== Homo sapiens DPYD – Dihydropyrimidine dehydrogenase [NADP(+)] (entries 1 to 190 of 381) ==

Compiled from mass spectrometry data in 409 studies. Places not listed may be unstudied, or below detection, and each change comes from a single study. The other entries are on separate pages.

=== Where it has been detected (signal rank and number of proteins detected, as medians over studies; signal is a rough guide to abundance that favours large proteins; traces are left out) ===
• pleura: #200 of 5500 (1 study)
• anterior lens capsule: #210 of 5500 (1 study)
• synovial membrane: #470 of 7000 (1 study)
• nasal mucosa: #420 of 4000 (1 study)
• interventricular septum: #590 of 5400 (1 study)
• JJN-3 cells: #770 of 8400 (1 study)
• retinal pigment epithelium: #710 of 7100 (1 study)
• iPSC-derived retinal pigment epithelium: #800 of 7600 (1 study)
• CD34+ hematopoietic stem/progenitor cells: #870 of 7000 (1 study)
• UM-UC-3 cells: #610 of 3100 (1 study)
• CD4+CCR6+ T cells: #780 of 5000 (1 study)
• monocytes (Homo sapiens with Zika virus): #610 of 2800 (1 study)
• bone marrow plasma cells: #920 of 5900 (1 study)
• THP-1 macrophages (Homo sapiens with Vaccinia virus): #1100 of 7200 (1 study)
• AML blasts: #960 of 5800 (2 studies, 680 to 1200)
• cervical squamous cell carcinoma cells: #1100 of 6300 (1 study)
• inner annulus fibrosus: #430 of 970 (1 study)
• cartilage chondrocytes: #780 of 3100 (1 study)
• articular chondrocytes: #1200 of 7200 (1 study)
• intermediate monocytes: #930 of 4100 (1 study)
• peripheral blood mononuclear cells: #1100 of 5900 (5 studies, 280 to 3400)
• monocytes: #790 of 2900 (4 studies, 650 to 800)
• iris: #770 of 2800 (1 study)
• pancreatic cancer cells: #1300 of 7000 (2 studies, 960 to 1600)
• NP/inner annulus fibrosus: #480 of 990 (1 study)
• 3D bone model: #890 of 3300 (1 study)
• tear fluid: #850 of 3000 (5 studies, 450 to 1200)
• pancreatic tumor: #1400 of 8200 (2 studies, 1300 to 1500)
• cytotrophoblast progenitor cells: #860 of 2900 (1 study)
• iPSC-derived microglia: #1400 of 6700 (2 studies, 1200 to 1600)
• hepatocytes: #1000 of 3500 (7 studies, 850 to 2300)
• placenta barrier model: #1500 of 7000 (1 study)
• tear fluid and conjunctival cells: #580 of 1100 (1 study)
• LM2 cells: #1500 of 7400 (1 study)
• midbrain organoids: #1400 of 6300 (1 study)
• kidney tubulointerstitium: #1500 of 6800 (1 study)
• outer annulus fibrosus: #720 of 1500 (1 study)
• liver: #1300 of 4700 (19 studies, middle half 1000 to 1800)
• naive T cells: #1400 of 5400 (1 study)
• D283 Med cells: #1800 of 9600 (1 study)
• T-ALL cells: #1600 of 7500 (1 study)
• primary hepatocytes: #1400 of 5400 (2 studies, 1300 to 1600)
• intervertebral disc (Homo sapiens with Mycobacterium tuberculosis): #730 of 1400 (1 study)
• mobilized peripheral blood CD34+ cells: #1900 of 8300 (1 study)
• BT-549 cells: #1800 of 7000 (3 studies, 460 to 1800)
• uterine fluid: #1100 of 2400 (1 study)
• gingival crevicular fluid (Homo sapiens with microbial community): #1100 of 2500 (1 study)
• SNU-387 cells: #1700 of 6300 (2 studies, 1300 to 2100)
• metastatic pancreatic ductal adenocarcinoma tumor: #1800 of 7000 (1 study)
• dermal interstitial fluid: #780 of 1300 (1 study)
• CD8+ T cell clones: #1200 of 2800 (1 study)
• Panc 10.05 cells: #1600 of 5500 (1 study)
• pelvis bone marrow: #1600 of 5500 (1 study)
• memory T cells: #1700 of 5500 (1 study)
• leukemic stem/progenitor cells: #2000 of 7800 (1 study)
• Hs 578T cells: #1700 of 5500 (1 study)
• NCI-H929 cells: #2100 of 8500 (1 study)
• RC-K8 cells: #2000 of 7800 (1 study)
• OECM-1 cells: #1900 of 6700 (1 study)
• MD55A3 cells: #2000 of 7700 (1 study)
• peripheral blood leukocytes: #1500 of 4100 (1 study)
• blood neutrophils: #1500 of 4000 (6 studies, 250 to 2500)
• bone marrow: #1500 of 3800 (2 studies, 680 to 2200)
• PSN1 cells: #2200 of 8900 (1 study)
• esophagus: #1800 of 5800 (3 studies, 700 to 3100)
• spleen: #1300 of 3200 (1 study)
• thoracic aorta: #1900 of 6800 (1 study)
• HFFF-TERT fibroblasts (Homo sapiens with human cytomegalovirus): #1800 of 5800 (1 study)
• oral squamous cell carcinoma: #1600 of 4600 (1 study)
• stem cell-derived cardiomyocyte aggregates: #1500 of 4000 (1 study)
• mesenchymal stem cells: #2000 of 6900 (2 studies, 1100 to 2900)
• glioblastoma cells: #2000 of 7200 (3 studies, 1700 to 5200)
• lung tumor: #1800 of 5700 (4 studies, 510 to 3300)
• cholangiocytes: #2100 of 7500 (1 study)
• nasal epithelium ALI culture (Homo sapiens with Severe acute respiratory syndrome coronavirus 2): #1600 of 4300 (1 study)
• carotid atherosclerotic plaque: #1600 of 4400 (1 study)
• nasal epithelium ALI culture: #1600 of 4300 (1 study)
• KG-1a cells: #2000 of 6000 (1 study)
• head and neck squamous cell carcinoma tumor: #2400 of 9200 (1 study)
• kidney cortex: #2000 of 6200 (1 study)
• AML cells: #2000 of 5800 (4 studies, 1600 to 3700)
• macrophages: #1600 of 3600 (2 studies, 1300 to 2000)
• acute myeloid leukemia cells: #1700 of 4300 (1 study)
• jejunal mucosa: #2100 of 6400 (1 study)
• OCI-AML3 cells: #2100 of 6000 (1 study)
• breast: #2100 of 5900 (3 studies, 1300 to 2300)
• THP-1 macrophages: #2100 of 6300 (2 studies, 730 to 3600)
• HaCaT cells (Homo sapiens with Human alphaherpesvirus 1): #2200 of 6600 (1 study)
• OPM-2 cells: #2500 of 8100 (1 study)
• CD3+ T cells: #1500 of 3100 (1 study)
• choroid plexus organoids: #2200 of 6300 (1 study)
• tumor interstitial fluid: #1300 of 2200 (1 study)
• 1321N1 cells: #2900 of 11000 (1 study)
• vertebra: #2100 of 5700 (1 study)
• hTERT RPE-1 cells: #2400 of 7100 (3 studies, 1000 to 3100)
• pancreatic tumor stroma: #1200 of 1900 (1 study)
• skin: #1700 of 3700 (7 studies, 1100 to 2000)
• synovial fibroblasts: #2200 of 6000 (1 study)
• pelvis: #2100 of 5400 (1 study)
• skin mast cells: #1500 of 2900 (1 study)
• MDA-MB-231-LM2 cells: #2100 of 5600 (1 study)
• lung: #2100 of 5300 (6 studies, 880 to 2800)
• bile: #1300 of 2000 (2 studies, 1200 to 1400)
• MDA-MB-231 cells: #2300 of 6000 (18 studies, middle half 1900 to 2700)
• olfactory mucosa: #1700 of 3300 (1 study)
• CD8+ CAR-T cells: #2300 of 6400 (1 study)
• GSC456 glioblastoma stem cells: #2500 of 7000 (1 study)
• SCaBER cells: #2200 of 5400 (1 study)
• osteoblasts: #2500 of 7100 (1 study)
• skin-derived mast cells: #1900 of 4100 (1 study)
• platelets: #1800 of 3500 (4 studies, 1400 to 2500)
• ovarian tumor: #2600 of 7300 (3 studies, 1900 to 3200)
• tumor: #2400 of 6200 (1 study)
• umbilical cord blood: #1400 of 2200 (1 study)
• MIA PaCa-2 cells: #2400 of 6100 (6 studies, 580 to 3600)
• epidermis of skin equivalent: #1800 of 3700 (1 study)
• aortic valve: #1900 of 3800 (1 study)
• hepatocyte spheroids: #1900 of 3700 (1 study)
• bone marrow mesenchymal stem cells: #2300 of 5500 (2 studies, 2100 to 2500)
• SK-N-BE(2) cells: #2700 of 7600 (1 study)
• dermal fibroblasts: #2400 of 5700 (4 studies, 1900 to 3700)
• pancreatic stroma: #2300 of 5300 (1 study)
• colon: #2100 of 4600 (4 studies, 1200 to 3800)
• peripheral blood leukemia cells: #2400 of 5600 (3 studies, 2100 to 3200)
• cultured breast cell line: #2600 of 6900 (1 study)
• neutrophils: #1700 of 3100 (4 studies, 450 to 2600)
• luminal progenitor cells: #2400 of 5800 (1 study)
• CD8+ T cells: #1500 of 2100 (1 study)
• Jurkat cells: #2600 of 6700 (8 studies, middle half 1900 to 3500)
• giant cell tumor of bone cells: #2700 of 7000 (1 study)
• bladder cancer cell lines: #2200 of 4900 (1 study)
• glioma stem cells: #3000 of 8500 (2 studies, 2400 to 3600)
• RPE1 cells: #2100 of 4200 (2 studies, 1400 to 2900)
• Burkitt lymphoma tumor: #2300 of 4900 (1 study)
• liver metastasis: #2800 of 7000 (1 study)
• skin tumor: #2700 of 6500 (1 study)
• fibroblasts: #2300 of 4700 (3 studies, 1500 to 2800)
• EBC-1 cells: #2800 of 7100 (1 study)
• ileum: #2000 of 3500 (1 study)
• exocrine pancreas: #2800 of 6700 (1 study)
• skin fibroblasts: #2300 of 4400 (3 studies, 1100 to 3400)
• adipose tissue mast cells: #1900 of 3000 (1 study)
• colon submucosa/wall: #1900 of 3000 (1 study)
• glioblastoma tumor: #1900 of 3100 (1 study)
• tumor pericytes: #2600 of 5600 (1 study)
• peripheral blood AML blasts: #2600 of 5500 (1 study)
• fibroblasts (Homo sapiens with Murine respirovirus): #2900 of 7300 (1 study)
• pancreas: #2700 of 6200 (3 studies, 1800 to 2900)
• conventional CD4+ T cells: #1900 of 3000 (1 study)
• skull bone marrow: #2300 of 4300 (1 study)
• pancreatic tumor epithelium: #2000 of 3200 (1 study)
• DKFZ-BT66 cells: #2600 of 5700 (1 study)
• WI-38 cells: #1700 of 2500 (1 study)
• subcutaneous adipose tissue: #2400 of 4800 (2 studies, 1800 to 3000)
• melanoma: #2700 of 6100 (2 studies, 2300 to 3100)
• jejunal enterocytes: #2700 of 6200 (1 study)
• T47D cells: #2700 of 5800 (2 studies, 2100 to 3300)
• breast tumor: #2400 of 4500 (4 studies, 1900 to 2800)
• SCC13 cells: #2300 of 4400 (1 study)
• iPSC-derived midbrain dopaminergic neurons: #2900 of 6800 (2 studies, 2100 to 3800)
• ARPE-19 cells: #2900 of 6600 (2 studies, 2800 to 3000)
• T cells: #2500 of 5100 (3 studies, 1000 to 2500)
• honeycomb cyst airway: #2100 of 3500 (1 study)
• sonicate fluid: #1900 of 2700 (1 study)
• thymus: #2000 of 3100 (1 study)
• regulatory T cells: #2000 of 3100 (1 study)
• low-density neutrophils: #2100 of 3200 (1 study)
• colorectal tumor: #3200 of 8000 (2 studies, 3200 to 3300)
• skull: #2600 of 5100 (1 study)
• MOLT-4 cells: #2700 of 5600 (2 studies, 2200 to 3300)
• Calu-3 cells (Homo sapiens with Severe acute respiratory syndrome coronavirus 2): #3200 of 7400 (1 study)
• KBM-7 cells: #3200 of 7500 (1 study)
• exocrine pancreas parenchyma: #2900 of 5900 (1 study)
• granulosa cells: #2800 of 5700 (1 study)
• MCF10A cells: #3000 of 6400 (4 studies, 2200 to 4400)
• right atrium: #2800 of 5200 (2 studies, 2400 to 3100)
• DKFZ-BT40 cells: #2900 of 5600 (1 study)
• testis: #2900 of 5700 (1 study)
• cultured adipocytes: #3000 of 6000 (1 study)
• pancreatic islets: #2600 of 4700 (1 study)
• HaCaT cells: #3500 of 8100 (2 studies, 2000 to 5000)
• THP-1 cells: #3100 of 6100 (8 studies, middle half 2800 to 4100)
• iPSC-derived astrocytes (Homo sapiens with JC polyomavirus): #3400 of 7600 (1 study)
• MM.1S cells: #3300 of 6900 (4 studies, 1100 to 4300)
• HFFF-TERT fibroblasts (Homo sapiens with Human betaherpesvirus 5): #3500 of 7800 (1 study)
• MV4-11 cells: #3400 of 7400 (3 studies, 2600 to 3500)
• H441 cells: #3500 of 7700 (2 studies, 2200 to 4800)
• heart left ventricle: #3300 of 6800 (2 studies, 2900 to 3700)
• IGROV1 cells: #2900 of 5200 (1 study)
• pancreatic neuroendocrine neoplasm: #3400 of 7000 (1 study)